# sqrd-1 (Sulfide Quinone oxidoReDuctase) in Caenorhabditis elegans

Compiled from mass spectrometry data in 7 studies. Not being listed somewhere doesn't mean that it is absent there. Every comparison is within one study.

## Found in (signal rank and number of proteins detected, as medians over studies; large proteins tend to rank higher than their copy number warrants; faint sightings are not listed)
whole worm [no. 880 of 1400 (1 study)]
whole organism [no. 1500 of 3500 (3 studies, 1100 to 1600)]

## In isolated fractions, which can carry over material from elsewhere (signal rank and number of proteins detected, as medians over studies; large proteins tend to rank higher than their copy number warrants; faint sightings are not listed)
whole-animal lysate, insoluble fraction [no. 730 of 2700 (1 study)]
whole animal, insoluble fraction [no. 1100 of 3900 (1 study)]

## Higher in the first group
daf-2(e1370) vs wild type, both at day 15 of adulthood [whole adult C. elegans worms]: 3.2x (n=4)
vhl-1(ok161) mutant vs wild type [young adult Caenorhabditis elegans worms]: 1.9x (n=3)

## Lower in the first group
day 6 vs day 0, wild type [insoluble protein aggregates from Caenorhabditis elegans]: 1.6x (n=3)